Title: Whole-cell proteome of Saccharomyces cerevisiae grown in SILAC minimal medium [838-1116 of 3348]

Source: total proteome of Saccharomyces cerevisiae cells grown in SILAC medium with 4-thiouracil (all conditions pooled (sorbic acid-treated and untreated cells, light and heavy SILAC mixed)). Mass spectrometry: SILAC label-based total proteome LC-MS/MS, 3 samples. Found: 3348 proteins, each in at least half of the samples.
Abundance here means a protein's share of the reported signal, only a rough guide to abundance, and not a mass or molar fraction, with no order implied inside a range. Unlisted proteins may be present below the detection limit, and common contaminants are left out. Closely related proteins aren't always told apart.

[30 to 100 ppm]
- ABF1
- ACL4
- ADP1
- AIM9
- ALE1
- ALG9
- ALT1
- APL5
- ARC15
- ARC18
- ARD1
- ARO7
- ATP14
- ATP4
- AUR1
- BAR1
- BCH1
- BCP1
- BRX1
- BUD6
- CAB2
- CAJ1
- CAP1
- CAP2
- CCS1
- CDC28
- CIC1
- CIT2
- CKA1
- COX6
- CRM2
- CSE1
- CSR1
- CUB1
- CWH41
- CYC8
- DBP10
- DBP9
- DEF1
- DIP2
- DIS3
- DLD1
- DNF1
- DNM1
- DOP1
- DPH5
- DPL1
- DUR1,2
- ECM14
- EFM5
- ELO1
- ELO2
- EMC2
- EMI2
- EMP70
- ENA2/ENA5
- ENP1
- ENT3
- ERG12
- ERG2
- ERG25
- ERG27
- ERG3
- ERO1
- ERP1
- ERP2
- ERV46
- ESS1
- ETT1
- FES1
- FOL2
- FPR2
- FSF1
- FUN30
- GBP2
- GCD1
- GCD6
- GCY1
- GDA1
- GLO2
- GLO3
- GOR1
- GRX2
- GSH2
- GYP5
- HCH1
- HEH2
- HEM1
- HEM13
- HMG1
- HMO1
- HMT1
- HSP12
- HXT7/HXT6
- HYR1
- INP53
- KAP122
- KGD2
- KRR1
- KTR3
- LCB1
- LCB2
- LEU9
- LHS1
- LSB5
- LSG1
- LSM5
- MAM33
- MAP2
- MCM3
- MCM6
- MDM38
- MDY2
- MET13
- MEU1
- MGE1
- MGM101
- MNN11
- MNN2
- MNN5
- MNN9
- MRD1
- MRI1
- MSN5
- MSS116
- MTC1
- MXR1
- MZM1
- NAM7
- NAN1
- NET1
- NHP6A
- NIC96
- NIT3
- NMA111
- NOG2
- NOP12
- NOP13
- NOP14
- NUP159
- NUP170
- NUP192
- OSH2
- OSH7
- OST1
- PCM1
- PDR12
- PET10
- PEX14
- PEX5
- PGA2
- PHB2
- PHO8
- PHO86
- PIS1
- PKH3
- PMT6
- POL1
- POL2
- PPH22
- PPT1
- PPX1
- PRB1
- PRE3
- PRE4
- PRE7
- PRI1
- PRO1
- PRP8
- PRX1
- PSP2
- PTC5
- PUF6
- PUP1
- PUP3
- PUS7
- PUT2
- PWP1
- QCR7
- RAT1
- RBG2
- RDI1
- REB1
- REG1
- RET1
- RET3
- RFA2
- RFC1
- RFC3
- RHO3
- RIB5
- RKI1
- RKR1
- RLP7
- RNQ1
- RPA49
- RPC19
- RPE1
- RPO31
- RQC2
- RRS1
- RSC8
- RSN1
- RTG2
- SAM50
- SDH1
- SEC28
- SER33
- SEY1
- SFB3
- SFM1
- SIN3
- SKI2
- SKP1
- SLC1
- SMT3
- SNF12
- SNF4
- SNZ1
- SPB1
- SRM1
- SRP102
- SRP72
- SSS1
- STE23
- STT3
- STT4
- SWH1
- SWI3
- TGL1
- THO2
- TIM44
- TMA108
- TOM22
- TRM1
- TRP4
- TUB3
- TUM1
- TWF1
- TY1A-PL/TY1A-LR2/TY1A-ER1/…
- TY1B-JR2
- UBC1
- UBP1
- UBP15
- UBR2
- UFD2
- UTP21
- UTP4
- UTP8
- UTR2
- VBA4
- VMA3
- VMA7
- VPS21
- VTC3
- YBL036C
- YCK2
- YDL086W
- YEL025C
- YFR006W
- YFR016C
- YGL242C
- YGR210C
- YHI9
- YJL055W
- YJL068C
- YKE2
- YKL033W-A
- YKR018C
- YLR257W
- YLR413W
- YMR027W
- YOL057W
- YPK1
- YPR148C
- YPT52
- YRO2
- YSA1
- YTM1